Blood plasma proteome of heifers at artificial insemination (rows 1–129 of 259)

Jugular blood was drawn from heifers at the time of artificial insemination, and plasma was cleared of cells by two rounds of centrifugation. The heifers were later classed as fertile or sub-fertile, and this page pools both groups. The plasma was not depleted of abundant proteins before label-free LC-MS/MS. The Holstein heifers in the study had received a hormonal synchronisation protocol (GnRH, a progesterone-releasing device and prostaglandin F2α) before insemination.

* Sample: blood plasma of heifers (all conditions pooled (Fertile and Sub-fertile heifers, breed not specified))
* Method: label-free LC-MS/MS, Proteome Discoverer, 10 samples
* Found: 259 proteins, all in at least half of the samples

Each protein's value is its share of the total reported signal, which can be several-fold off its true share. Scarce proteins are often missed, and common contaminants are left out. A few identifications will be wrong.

1. submitted name: Albumin (ALB): 660000 ppm
2. Beta-1 metal-binding globulin (TF): 50000 ppm
3. (Bos taurus) 44 kDa protein (ENSEMBL:ENSBTAP00000024466): 34000 ppm
4. submitted name: Uncharacterized protein (G3N0V0): 30000 ppm
5. Alpha-2-macroglobulin (A2M): 25000 ppm
6. Complement C3 (C3): 21000 ppm
7. Apolipoprotein A-I (APOA1): 20000 ppm
8. Ig-like domain-containing protein (A6QM09): 18000 ppm
9. Fibrinogen beta chain (FGB): 15000 ppm
10. Fibrinogen alpha chain (FGA): 12000 ppm
11. submitted name: FGG protein (FGG): 11000 ppm
12. Hemopexin (HPX): 7700 ppm
13. Ig-like domain-containing protein (G5E5T5): 5200 ppm
14. Serpin A3-1 (SERPINA3-1): 4500 ppm
15. Ig-like domain-containing protein (A0A3Q1M3L6): 4400 ppm
16. Alpha-2-HS-glycoprotein (AHSG): 4000 ppm
17. submitted name: Serpin A3-7 (SERPINA3-7): 4000 ppm
18. Gc-globulin (I7CT57): 3700 ppm
19. Alpha-1-antiproteinase (SERPINA1): 3700 ppm
20. submitted name: Inter-alpha (Globulin) inhibitor H4 (Plasma Kallikrein-sensitive glycoprotein) (ITIH4): 3400 ppm
21. Ig-like domain-containing protein (F1MZ96): 3300 ppm
22. Ig mu chain C region (A0A3Q1M032): 3200 ppm
23. Ig-like domain-containing protein (A0A3Q1LI44): 3200 ppm
24. (Bos taurus) similar to Complement C4-A precursor (ENSEMBL:ENSBTAP00000007350): 2700 ppm
25. (Bos taurus) 12 kDa protein (ENSEMBL:ENSBTAP00000014147): 2600 ppm
26. Protein HP-25 homolog 2 (Q2KIU3): 2500 ppm
27. submitted name: Alpha-1B-glycoprotein (A1BG): 2200 ppm
28. Transthyretin (TTR): 2100 ppm
29. Alpha-1-acid glycoprotein (agp): 1800 ppm
30. Bradykinin (KNG1): 1800 ppm
31. Primary amine oxidase, liver isozyme (Q29437): 1800 ppm
32. Plasminogen (PLG): 1700 ppm
33. Protein HP-20 homolog (Q2KIT0): 1600 ppm
34. (Bos taurus) 121 kDa protein (ENSEMBL:ENSBTAP00000031900): 1500 ppm
35. Ig-like domain-containing protein (A0A3Q1LPG0): 1400 ppm
36. submitted name: Complement C5a anaphylatoxin (C5): 1400 ppm
37. Antithrombin-III (SERPINC1): 1400 ppm
38. Complement factor H (CFH): 1400 ppm
39. Complement factor B (CFB): 1200 ppm
40. Pregnancy zone protein (LOC506828): 1200 ppm
41. Serpin A3-4 (SERPINA3-4): 1200 ppm
42. Hemoglobin subunit alpha (HBA): 1100 ppm
43. submitted name: Inter-alpha-trypsin inhibitor heavy chain H2 (ITIH2): 1000 ppm
44. Prothrombin (F2): 1000 ppm
45. submitted name: Globin A1 (HBB): 1000 ppm
46. SERPIN domain-containing protein (LOC784932): 980 ppm
47. Beta-2-glycoprotein 1 (APOH): 920 ppm
48. Inter-alpha-trypsin inhibitor heavy chain H1 (ITIH1): 890 ppm
49. submitted name: Apolipoprotein A-IV (APOA4): 800 ppm
50. submitted name: SERPIND1 protein (SERPIND1): 700 ppm
51. submitted name: Vitronectin (VTN): 690 ppm
52. Alpha-2-antiplasmin (SERPINF2): 670 ppm
53. Protein HP-25 homolog 1 (Q2KIX7): 630 ppm
54. Actin-depolymerizing factor (GSN): 620 ppm
55. Apolipoprotein C-III (ApoC3): 600 ppm
56. Sushi domain-containing protein (G3N0S9): 600 ppm
57. submitted name: Complement component 4 binding protein, alpha chain (C4BPA): 570 ppm
58. Fibronectin (FN1): 550 ppm
59. submitted name: Ig lamda chain variable region (A0A6B9SDY7): 530 ppm
60. submitted name: Uncharacterized protein (LOC100847119): 520 ppm
61. Alpha-1-microglobulin (KIF12): 520 ppm
62. submitted name: Ig lamda chain variable region (A0A6B9SDW4): 440 ppm
63. Kininogen-2 (KNG2): 420 ppm
64. submitted name: Serpin A3-3 (SERPINA3-3): 400 ppm
65. submitted name: Histidine-rich glycoprotein (HRG): 390 ppm
66. C4a anaphylatoxin (C4A): 370 ppm
67. submitted name: Leucine-rich alpha-2-glycoprotein 1 (LRG1): 370 ppm
68. submitted name: Ig heavy chain variable region (A0A6B9SCC1): 340 ppm
69. Serpin A3-5 (SERPINA3-5): 320 ppm
70. Apolipoprotein A-II (APOA2): 310 ppm
71. Complement component C9 (C9): 310 ppm
72. submitted name: Immunoglobulin light chain, lambda gene cluster (IGL@): 280 ppm
73. submitted name: Complement factor I (CFI): 260 ppm
74. submitted name: Ceruloplasmin (CP): 250 ppm
75. Conglutinin (CGN1): 250 ppm
76. submitted name: CD5 molecule like (CD5L): 240 ppm
77. Paraoxonase (PON1): 230 ppm
78. submitted name: Adiponectin D (ADID): 200 ppm
79. submitted name: Serpin family G member 1 (SERPING1): 200 ppm
80. submitted name: Immunoglobulin J chain (JCHAIN): 190 ppm
81. submitted name: Ig lamda chain variable region (A0A6B9SCJ6): 190 ppm
82. submitted name: Ig lamda chain variable region (A0A6B9SBM1): 190 ppm
83. Angiotensinogen (AGT): 190 ppm
84. submitted name: Apolipoprotein B (APOB): 180 ppm
85. Ig-like domain-containing protein (LOC104968484): 170 ppm
86. (Bos taurus) 9 kDa protein (ENSEMBL:ENSBTAP00000038329): 170 ppm
87. Retinol-binding protein (RBP4): 150 ppm
88. Ig-like domain-containing protein (A5D7Q2): 150 ppm
89. Ig-like domain-containing protein (A0A3Q1N2B9): 150 ppm
90. submitted name: Ig lamda chain variable region (A0A6B9SE37): 130 ppm
91. submitted name: Ig lamda chain variable region (A0A6B9SBR8): 130 ppm
92. Serpin A3-8 (SERPINA3-8): 120 ppm
93. submitted name: Complement component C7 (C7): 120 ppm
94. Clusterin (CLU): 120 ppm
95. Complement C3 (LOC528040): 110 ppm
96. Complement component C6 (C6): 110 ppm
97. Ig-like domain-containing protein (A0A3Q1LJT1): 99 ppm
98. submitted name: Complement component 8, alpha polypeptide (C8A): 93 ppm
99. Ig-like domain-containing protein (G3MZE0): 92 ppm
100. Ig-like domain-containing protein (LOC100300716): 91 ppm
101. submitted name: C4b-binding protein alpha-like (LOC510860): 91 ppm
102. submitted name: Ig heavy chain variable region (A0A6B9SDY9): 88 ppm
103. submitted name: Ig heavy chain variable region (A0A6B9SDW5): 85 ppm
104. Complement C4 (C4): 77 ppm
105. Inhibitor of carbonic anhydrase (LOC525947): 75 ppm
106. Pigment epithelium-derived factor (SERPINF1): 75 ppm
107. submitted name: Ig heavy chain variable region (A0A6B9SBJ6): 70 ppm
108. submitted name: Ig heavy chain variable region (A0A6B9SCN1): 67 ppm
109. submitted name: Peptidoglycan recognition protein 2 (PGLYRP2): 67 ppm
110. Ig-like domain-containing protein (A0A3Q1ML26): 65 ppm
111. Histidine-rich glycoprotein (Q9TS85): 64 ppm
112. submitted name: SERPINA10 protein (SERPINA10): 62 ppm
113. Fetuin-B (FETUB): 60 ppm
114. submitted name: Ig lamda chain variable region (A0A6B9SF49): 59 ppm
115. Complement component 8 subunit beta (C8B): 58 ppm
116. submitted name: Ig heavy chain variable region (A0A6B9SDY5): 55 ppm
117. submitted name: Ig heavy chain variable region (A0A6B9SDZ9): 52 ppm
118. submitted name: Ig heavy chain variable region (A0A6B9SBI8): 51 ppm
119. Ig-like domain-containing protein (A0A3Q1M667): 50 ppm
120. submitted name: Ovarian and testicular apolipoprotein N (ApoN): 49 ppm
121. submitted name: Uncharacterized protein (C8G): 48 ppm
122. Tetranectin (CLEC3B): 48 ppm
123. submitted name: Ig lamda chain variable region (A0A6B9SBT2): 46 ppm
124. submitted name: Serpin peptidase inhibitor, clade A (Alpha-1 antiproteinase, antitrypsin), member 7 (SERPINA7): 44 ppm
125. submitted name: Ig heavy chain variable region (A0A6B9SBF6): 42 ppm
126. submitted name: Ig lamda chain variable region (A0A6B9SBN3): 41 ppm
127. Serum amyloid A-4 protein (SAA4): 40 ppm
128. Ig-like domain-containing protein (A0A3Q1MIN7): 37 ppm
129. submitted name: Extracellular matrix protein 1 (ECM1): 37 ppm

Albumin leads by a wide margin, followed by transferrin, alpha-2-macroglobulin, complement C3, apolipoprotein A-I and the three fibrinogen chains, as expected for whole plasma without depletion. Many immunoglobulin-like entries, serpins and inter-alpha-trypsin inhibitor heavy chains fill the next tier. Hemoglobin alpha and beta chains appear at low levels, which points to minor red-cell lysis or carry-over. Values are each protein's share of the total intensity, not absolute amounts.